# Pard6a (Partitioning defective 6 homolog alpha) in Mus musculus

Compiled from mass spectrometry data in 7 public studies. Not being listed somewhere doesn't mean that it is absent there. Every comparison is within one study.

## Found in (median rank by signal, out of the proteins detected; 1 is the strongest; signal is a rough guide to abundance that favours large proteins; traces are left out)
• primary neurons | #1400 of 9200 (1 study)
• cerebellum | #3600 of 6300 (2 studies, 2800 to 4300)
• hippocampal neurons | #4300 of 8000 (1 study)
• cerebral cortex | #5700 of 8600 (1 study)
• brain | #6600 of 9700 (2 studies, 6500 to 6700)